TRAPPC10 (Trafficking protein particle complex subunit 10), Homo sapiens

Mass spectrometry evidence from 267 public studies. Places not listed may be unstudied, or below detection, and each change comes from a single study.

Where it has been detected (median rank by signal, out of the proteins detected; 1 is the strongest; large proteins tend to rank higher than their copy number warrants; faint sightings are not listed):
iPSC-derived dopaminergic neurons [#390 of 8800 (1 study)]
articular chondrocytes [#1100 of 7200 (1 study)]
white matter [#1200 of 6900 (1 study)]
prefrontal cortex [#1800 of 8500 (1 study)]
skeletal muscle fibers [#1000 of 2400 (2 studies, 68 to 2000)]
HMy2.C1R cells [#1900 of 7700 (1 study)]
D283 Med cells [#2200 of 9600 (1 study)]
hESC-derived organoids [#2100 of 7200 (1 study)]
synovial membrane [#2300 of 7000 (1 study)]
organotypic epidermis [#2400 of 6700 (1 study)]
MM.1S cells [#2500 of 7000 (3 studies, 2400 to 4300)]
kidney tubular epithelial cells [#2900 of 9200 (1 study)]
perirhinal cortex [#2100 of 4900 (1 study)]
CA1 region of hippocampus [#2200 of 5300 (1 study)]
skeletal muscle [#2200 of 4900 (2 studies, 1600 to 2700)]
esophagus [#1900 of 3800 (2 studies, 830 to 3000)]
iPSC-derived microglia [#2500 of 6500 (3 studies, 1300 to 3800)]
MCF7 and T47D cells [#2700 of 7400 (1 study)]
heart left ventricle [#2600 of 6800 (2 studies, 1700 to 3500)]
T2 cells [#2200 of 4700 (1 study)]
interventricular septum [#2500 of 5400 (1 study)]
blood platelets [#2100 of 4100 (1 study)]
intestinal organoid monolayers (Homo sapiens with microbial community) [#2700 of 6300 (1 study)]
mature monocyte-derived dendritic cells (Homo sapiens with human herpesvirus 2) [#2100 of 3800 (1 study)]
cerebellum [#2100 of 3800 (1 study)]
naive T cells [#2500 of 5400 (1 study)]
memory T cells [#2500 of 5500 (1 study)]
iPSC-derived astrocytes [#2900 of 6900 (2 studies, 2000 to 3800)]
Purkinje cells [#2000 of 3400 (1 study)]
SET-2 cells [#2700 of 5900 (1 study)]
entorhinal cortex [#2400 of 4800 (1 study)]
umbilical vein endothelial cells [#2800 of 6200 (2 studies, 1900 to 3700)]
hippocampus [#2600 of 5000 (2 studies, 2300 to 2800)]
iPSC-derived cortical neurons [#2500 of 4600 (1 study)]
1321N1 cells [#3800 of 11000 (1 study)]
blastocyst [#2800 of 5800 (1 study)]
A549 cells (Homo sapiens with Influenza A virus) [#3500 of 8800 (2 studies, 2400 to 4700)]
frontal cortex [#2700 of 5100 (2 studies, 1800 to 3600)]
blood neutrophils [#2600 of 4500 (3 studies, 2200 to 2900)]
iPSC-derived neural cells [#3500 of 8300 (1 study)]
CD4+CCR6+ T cells [#2700 of 5000 (1 study)]
LS180 cells [#4000 of 11000 (1 study)]
A-498 cells [#3300 of 7400 (1 study)]
Huh7 cells [#4100 of 11000 (1 study)]
U937 cells [#3300 of 7300 (1 study)]
monocyte-derived mature dendritic cells (Homo sapiens with Human alphaherpesvirus 2) [#2400 of 3900 (1 study)]
monocyte-derived mature dendritic cells [#2400 of 3900 (1 study)]
THP-1 macrophages (Homo sapiens with Vaccinia virus) [#3300 of 7200 (1 study)]
pancreatic neuroendocrine neoplasm [#3300 of 7000 (1 study)]
iPSC-derived macrophages [#3800 of 9100 (1 study)]
kidney tubulointerstitium [#3300 of 6800 (1 study)]
cultured breast cell line [#3300 of 6900 (1 study)]
melanoma cells [#3400 of 7400 (1 study)]
mature monocyte-derived dendritic cells [#2400 of 3800 (1 study)]
SUM159PT cells [#3200 of 6400 (3 studies, 3100 to 5000)]
A549 cells [#3500 of 7900 (4 studies, 2700 to 5600)]
neutrophils [#2500 of 3900 (2 studies, 2000 to 3100)]
peripheral blood mononuclear cells [#3100 of 6100 (4 studies, 2600 to 4300)]
MDA-MB-468 cells [#3800 of 8800 (2 studies, 3300 to 4200)]
temporal cortex [#2800 of 4800 (2 studies, 2500 to 3100)]
breast [#3500 of 7300 (1 study)]
colorectal tumor [#3700 of 8000 (2 studies, 2400 to 5000)]
NCI-H660 cells [#4000 of 9500 (1 study)]
HEK293 cells [#3600 of 7700 (7 studies, 960 to 5700)]
renal proximal tubular epithelial cells [#3600 of 7500 (1 study)]
renal proximal tubular epithelial cells (Homo sapiens with BK polyomavirus) [#3600 of 7500 (1 study)]
K562 cells [#3600 of 7700 (5 studies, 1100 to 4500)]
THP-1 macrophages [#3500 of 7100 (1 study)]
cultured adipocytes [#3200 of 6000 (1 study)]
MDA-MB-231 cells [#3800 of 8200 (6 studies, 2500 to 6200)]
MCF-7 cells [#3600 of 7400 (11 studies, middle half 2900 to 4400)]
RC-K8 cells [#3700 of 7800 (1 study)]
TT cells [#3800 of 8100 (1 study)]
AML cells [#3300 of 6200 (2 studies, 2800 to 3800)]
induced neurons [#3700 of 7600 (3 studies, 3500 to 4000)]
colorectal cancer organoids [#3400 of 6400 (1 study)]
iPSC-derived neuronal cells [#3800 of 7600 (1 study)]
iPSC-derived neurons [#3700 of 7500 (2 studies, 3600 to 3800)]
iPSC-derived retinal pigment epithelium [#3800 of 7600 (1 study)]
sperm [#3600 of 6800 (2 studies, 2300 to 4900)]
N/TERT-1 keratinocytes [#3600 of 6900 (1 study)]
SK-MEL-28 cells [#4500 of 11000 (1 study)]
T47D cells [#3600 of 6900 (1 study)]
cervical squamous cell carcinoma cells [#3500 of 6300 (1 study)]
NCI-H1568 cells [#3700 of 7200 (1 study)]
HT-1080 cells [#4200 of 8900 (1 study)]
embryoid bodies [#4300 of 9500 (1 study)]
OCI-Ly1 cells [#3900 of 7900 (1 study)]
monocyte-derived macrophages [#3400 of 5700 (2 studies, 2800 to 3900)]
peripheral blood leukemia cells [#3400 of 5800 (1 study)]
urothelial cells (Homo sapiens with BK polyomavirus) [#3900 of 7500 (1 study)]
ovarian clear cell carcinoma cells [#3500 of 6100 (1 study)]
pancreatic cancer cells [#3800 of 7000 (2 studies, 3000 to 4600)]
lung [#4500 of 9800 (2 studies, 4100 to 5000)]
MD55A3 cells [#4000 of 7700 (1 study)]
SH-SY5Y cells [#4400 of 9400 (5 studies, 3900 to 5700)]
Hs 578T cells [#3400 of 5500 (1 study)]
cortical organoids [#3600 of 6100 (1 study)]
lymphoma cell lines [#4400 of 9100 (1 study)]
urothelial cells [#4000 of 7500 (1 study)]
COR-L24 cells [#4300 of 8500 (1 study)]
GP2d cells [#3800 of 6700 (1 study)]
cerebral organoids [#4200 of 7800 (1 study)]
vertebra bone marrow [#3500 of 5400 (1 study)]
induced pluripotent stem cells [#4100 of 7600 (2 studies, 3400 to 4800)]
A375 cells [#4200 of 7900 (2 studies, 2700 to 5800)]
HCT116 cells [#4500 of 8700 (5 studies, 3900 to 6100)]
hTERT RPE-1 cells [#4200 of 7800 (2 studies, 4100 to 4300)]
pelvis bone marrow [#3600 of 5500 (1 study)]
kidney cortex [#3800 of 6200 (1 study)]
cerebral cortex [#3600 of 5600 (3 studies, 2700 to 3700)]
mesenchymal stem cells [#4000 of 6900 (2 studies, 3300 to 4800)]
BT-20 cells [#4300 of 8100 (1 study)]
PC-3 cells [#4200 of 7500 (3 studies, 3700 to 5200)]
pericytes [#3900 of 6500 (1 study)]
medulloblastoma tumor [#4400 of 8300 (1 study)]
T-REx-293 cells [#4100 of 7100 (2 studies, 2000 to 6200)]
fibroblasts [#4100 of 7000 (2 studies, 3900 to 4300)]
ARPE-19 cells [#4400 of 8300 (1 study)]
BT-549 cells [#4100 of 7000 (1 study)]
liver [#4100 of 7000 (2 studies, 3100 to 5200)]
Jurkat cells [#4300 of 7600 (6 studies, 2800 to 5900)]
fibroblasts (Homo sapiens with Human betaherpesvirus 5) [#4100 of 6900 (1 study)]
fibroblasts (Homo sapiens with Murine respirovirus) [#4300 of 7300 (1 study)]
NALM-6 cells [#4500 of 8100 (1 study)]
lentoid bodies [#4700 of 8700 (1 study)]
head and neck squamous cell carcinoma tumor [#4800 of 9200 (1 study)]
JJN-3 cells [#4600 of 8400 (1 study)]
breast tumor [#4100 of 6700 (1 study)]
Ewing sarcoma cells [#4300 of 7300 (1 study)]
GAMG cells [#4100 of 6600 (1 study)]
anterior lens capsule [#3800 of 5500 (1 study)]
MV4-11 cells [#4600 of 8100 (2 studies, 3600 to 5500)]
prostate cancer organoids [#4300 of 7100 (1 study)]
microglia [#4400 of 7200 (1 study)]
medulloblastoma [#4500 of 7700 (2 studies, 4400 to 4700)]
retinal pigment epithelium [#4400 of 7100 (1 study)]
OCI-AML3 cells [#4000 of 6000 (1 study)]
endothelial colony forming cells [#4800 of 8300 (1 study)]
enteroids [#4200 of 6300 (1 study)]
LNCaP cells [#4900 of 8800 (1 study)]
RKO cells [#4500 of 7300 (1 study)]
NCI-H929 cells [#4900 of 8500 (1 study)]
A549 cells (Homo sapiens with Simian adenovirus Y25 with Severe acute respiratory syndrome coronavirus 2) [#4200 of 6400 (1 study)]
colon goblet cells [#4400 of 6800 (1 study)]
TIG-3 cells [#4400 of 6700 (1 study)]
placenta barrier model [#4500 of 7000 (1 study)]
MelJuSo cells [#4400 of 6700 (1 study)]
VCaP cells [#4500 of 7100 (1 study)]
SW1463 cells [#5000 of 8600 (1 study)]
22Rv1 cells [#4600 of 7300 (1 study)]
HFFF-TERT fibroblasts (Homo sapiens with Human betaherpesvirus 5) [#4800 of 7800 (1 study)]
thoracic aorta [#4500 of 6800 (1 study)]
HEK293T cells [#4800 of 8000 (8 studies, middle half 3600 to 5700)]
PSN1 cells [#5100 of 8900 (1 study)]
TEX cells [#4500 of 6800 (1 study)]
KBM-7 cells [#4700 of 7500 (1 study)]
LS1034 cells [#4900 of 7900 (1 study)]
pancreatic islets [#4600 of 6900 (1 study)]
iPSC-derived cardiomyocytes [#5800 of 11000 (1 study)]
hippocampal graft (Homo sapiens with Mus musculus) [#4800 of 7600 (1 study)]
metastatic pancreatic ductal adenocarcinoma tumor [#4600 of 7000 (1 study)]
iPSC-derived astrocytes (Homo sapiens with JC polyomavirus) [#4800 of 7600 (1 study)]
GSC456 glioblastoma stem cells [#4700 of 7000 (1 study)]
foreskin fibroblasts [#5300 of 8800 (1 study)]
SK-N-BE(2) cells [#4900 of 7600 (1 study)]
HAP1 cells [#5100 of 7900 (2 studies, 4300 to 5800)]
LM2 cells [#4800 of 7100 (1 study)]
CD34+ hematopoietic stem/progenitor cells [#4800 of 7000 (1 study)]
DAOY cells [#4800 of 7000 (1 study)]
skin organoid epidermis [#4800 of 7100 (1 study)]
Calu-3 cells (Homo sapiens with Severe acute respiratory syndrome coronavirus 2) [#5000 of 7400 (1 study)]
HT-29 cells [#5600 of 9100 (3 studies, 4700 to 6000)]
HMC3 cells [#5300 of 8100 (2 studies, 5000 to 5600)]
cholangiocytes [#5100 of 7500 (1 study)]
leukemic stem/progenitor cells [#5200 of 7800 (1 study)]
MAST109 cells [#5500 of 8700 (1 study)]
MCF10A cells [#5100 of 7300 (3 studies, 2300 to 5500)]
H441 cells [#5200 of 7700 (2 studies, 5000 to 5400)]
embryonic stem cells [#5700 of 9200 (2 studies, 5700 to 5800)]
Merkel cell carcinoma xenograft tumor (Homo sapiens with Mus musculus) [#6200 of 11000 (1 study)]
MEL202 R625G-DEG cells [#5400 of 7900 (1 study)]
glioblastoma [#5500 of 8300 (2 studies, 4100 to 6900)]
Mast97 cells [#5700 of 8700 (1 study)]
HEK293 Flp-In cells [#5600 of 8400 (1 study)]
SNU-C5 cells [#5500 of 8000 (1 study)]
ovarian tumor [#5900 of 8900 (1 study)]
SNU-C5 cells (Homo sapiens with Escherichia coli) [#6000 of 9100 (1 study)]
mammary xenograft tumor (Homo sapiens with Mus musculus) [#5700 of 8300 (1 study)]
OPM-2 cells [#5700 of 8100 (1 study)]
blood outgrowth endothelial cells [#5700 of 8300 (1 study)]
cardiac endothelial cells [#5800 of 8400 (1 study)]
KCNR cells [#5900 of 8700 (1 study)]
LP-1 cells [#5700 of 8100 (1 study)]
SW480 cells [#6000 of 8800 (2 studies, 5600 to 6300)]
PANC-1 cells [#5900 of 8500 (2 studies, 5800 to 5900)]
U2OS cells [#6300 of 9300 (2 studies, 5900 to 6800)]
prostate cancer cells [#6400 of 9600 (1 study)]

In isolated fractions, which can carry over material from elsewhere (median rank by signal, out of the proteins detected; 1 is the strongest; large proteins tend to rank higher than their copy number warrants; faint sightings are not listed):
angular gyrus, sarkosyl-insoluble fraction [#890 of 7500 (1 study)]
brain white matter, myelin [#730 of 4600 (1 study)]
MCF-12F cells, mitochondria [#590 of 2100 (1 study)]
Jurkat cells, extracellular vesicles [#800 of 3600 (1 study)]
retinal pigment epithelium, mitochondria-enriched fraction [#850 of 4100 (1 study)]
cerebral cortex, synaptoneurosomes [#1500 of 5400 (1 study)]

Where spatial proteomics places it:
cytosol (UniProt gives Golgi) [NCI-H2009 cells, SGBS preadipocytes]

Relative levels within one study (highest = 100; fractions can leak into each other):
SET-2 cells 100, OCI-AML3 cells 39, ML-2 cells 33, EOL-1 cells 33, down to KG-1a cells 4
TALL-104 cells 100, COG-LL-394h cells 83, CCRF-HSB-2 cells 82, MHH-CALL-2 cells 79, down to RCH-ACV cells 45
TT cells 100, COR-L24 cells 81, SU.86.86 cells 23, KYSE-270 cells 7

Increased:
human Calu-3 cells | SARS-CoV-2 infection (24 h) vs mock | 1.5-fold (n=3)
human neural stem cells differentiated in culture for 14 days vs human neural stem cells in culture | 14 days of differentiation (PBS) vs undifferentiated | 1.6-fold (n=3)
adipocytes differentiated in culture from stromal vascular fraction cells of human subcutaneous adipose tissue | rosiglitazone vs solvent control | 1.7-fold (n=7)
human HCC827 lung adenocarcinoma cells | gefitinib-resistant HCC827/GR vs parental HCC827 | 1.6-fold (n=3)
human HEK293 cells | ATP5F1B knockout vs wild type | 1.5-fold (n=3)
induced hepatocytes differentiated from human iPSCs in culture vs human induced pluripotent stem cells | induced hepatocytes vs iPSCs, both control | 2.1-fold (n=5)
human hiPSC-derived Ngn2-induced neurons vs human hiPSCs | Ngn2-induced neurons (18 days) vs hiPSCs | 7.4-fold (n=2)
H9 human embryonic stem cells differentiating into induced neurons by NGN2 induction | day 8 vs day 0 of neuronal differentiation | 1.3-fold (n=2)
H9 human embryonic stem cells differentiating into induced neurons by NGN2 induction | day 10 vs day 0 of neuronal differentiation | 1.4-fold (n=2)
H9 human embryonic stem cells differentiating into induced neurons by NGN2 induction | day 12 vs day 0 of neuronal differentiation | 1.4-fold (n=2)
human iPSC-derived cells carrying doxycycline-inducible NGN2, cultured feeder-free | day 7 of neuronal induction vs undifferentiated iPSCs | 2.8-fold (n=3)
human iPSC-derived cells carrying doxycycline-inducible NGN2, cultured feeder-free | day 14 of neuronal induction vs undifferentiated iPSCs | 3-fold (n=3)
human iPSC-derived cardiomyocytes | day 60 vs day 5 of maturation, cTnC D65A mutant | quantified only in D65A day 60 flat (n=3)
human KOLF2.1J iPSCs differentiated into neurons in culture | day 7 of neuronal differentiation vs undifferentiated iPSCs | 1.8-fold (n=5)
human KOLF2.1J iPSCs differentiated into neurons in culture | day 10 of neuronal differentiation vs undifferentiated iPSCs | 2.2-fold (n=5)
human KOLF2.1J iPSCs differentiated into neurons in culture | day 14 of neuronal differentiation vs undifferentiated iPSCs | 1.9-fold (n=5)
human KOLF2.1J iPSCs differentiated into neurons in culture | day 21 of neuronal differentiation vs undifferentiated iPSCs | 2.2-fold (n=5)
human KOLF2.1J iPSCs differentiated into neurons in culture | day 28 of neuronal differentiation vs undifferentiated iPSCs | 1.7-fold (n=5)
human LUHMES cells differentiated towards neurons in culture | day 15 of differentiation vs day 0, wild type | 5.1-fold (n=3)
human MCF-7 breast cancer cells FACS-sorted from 3D spheroids | co-culture with neural progenitor cells vs spheroids alone | 1.5-fold (n=4)
human MDA-MB-231 breast cancer cells | palbociclib (7 days) vs DMSO, in serum-containing medium | 1.6-fold (n=2)
human MDA-MB-231 breast cancer cells | palbociclib (7 days) vs DMSO, serum-free medium for the last 24 h | 1.5-fold (n=3)
human PC3 prostate cancer cells vs human RWPE-1 benign prostate epithelial cells | PC3 prostate cancer cells vs benign RWPE-1 cells, both in MEM | 2-fold (n=3)
human ReNcell neural stem cells differentiated into neurons | day 8 vs day 0 of neuronal induction, 2D culture | 1.3-fold (n=2)
human ReNcell neural stem cells differentiated into neurons | day 18 vs day 0 of neuronal induction, 2D culture | 1.6-fold (n=2)
human SH-SY5Y neuroblastoma cells | retinoic acid in 3% FBS for 6 days vs undifferentiated | 2.6-fold (n=3)
tissue-engineered human veins | reconditioning with whole blood vs decellularized | 1.4-fold (n=15)

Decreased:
primary human brain astrocytes cultured from healthy cortical tissue | HIV-1 and SARS-CoV-2 co-infection vs mock | 1.7-fold (n=3)
primary B cells isolated from human peripheral blood and cultured | EBV infection (2 days) vs uninfected | 1.5-fold (n=3)
primary B cells isolated from human peripheral blood and cultured | EBV infection (4 days) vs uninfected | 1.8-fold (n=3)
primary B cells isolated from human peripheral blood and cultured | EBV infection (7 days) vs uninfected | 1.9-fold (n=3)
primary B cells isolated from human peripheral blood and cultured | EBV infection (28 days) vs uninfected | 1.5-fold (n=3)
human induced pluripotent stem cells 201B7 vs human dermal fibroblasts HDF1388 in culture | iPSC 201B7 vs parental dermal fibroblasts | 2.1-fold (n=3)

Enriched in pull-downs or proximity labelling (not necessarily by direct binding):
co-immunoprecipitates from human foreskin fibroblasts (HFF) | anti-PP1 pull-down vs control IgG, mock-infected, 4 h | quantified only in PP1 mock 4 h (n=3)
co-immunoprecipitates from human foreskin fibroblasts (HFF) | anti-PP1 pull-down vs control IgG, mock-infected, 96 h | quantified only in PP1 mock 96 h (n=3)
anti-FLAG pull-downs from human HEK293T cells expressing Flag-CDR1 vs anti-FLAG pull-downs from parental human HEK293T cells | Flag-CDR1 pull-down vs parental cell pull-down | quantified only in CDR1 bait (n=3)
streptavidin pull-downs of biotinylated proteins from human MRC-5/hTERT lung fibroblasts expressing TurboID fusions | IFNAR1-TurboID vs Lyn11-GFP-TurboID, both with IFN-α2 for 60 min | quantified only in IFNAR1 60 min (n=3)

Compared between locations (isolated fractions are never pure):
Homo sapiens A549 cells | late vs early endosomes, infected without amphotericin B | 1.7-fold lower (n=3)
Homo sapiens CD4+ T cells | nucleus vs cytosol, resting cells | 3.5-fold lower (n=3)
Homo sapiens CD4+ T cells | membrane/organelle fraction vs cytosol, resting cells | 2.2-fold lower (n=3)
extracellular vesicles from conditioned medium of human Jurkat cells | 100,000 g pellet vs 10,000 g pellet | 1.8-fold higher (n=3)

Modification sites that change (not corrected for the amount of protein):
S685 phosphorylation (P48553): human HaCaT cells | 10% serum (10 min) vs untreated | 6.3-fold lower (n=4)
S685 phosphorylation (P48553): human OVCAR5 ovarian cancer cells | cisplatin for 24 h vs untreated, V5 control cells | quantified only in V5 cisplatin 24h (n=4)
S708 phosphorylation (P48553): human A549-ACE2 cells | SARS-CoV-2 infection (24 h) vs mock | 2.1-fold higher (n=3)
S708 phosphorylation (P48553): human HaCaT cells | 10% serum (10 min) vs untreated | 2-fold higher (n=4)
S708 phosphorylation (P48553): human ML-1 cells | 10% serum (10 min) vs untreated | 2.1-fold higher (n=4)
S708 phosphorylation (P48553): human skin-derived mast cells cultured from skin | SCF (8 min) vs untreated | 3.7-fold higher (n=3)
T433 phosphorylation (P48553): human MIA PaCa-2 cells | 10% serum (10 min) vs untreated | 9.8-fold higher (n=4)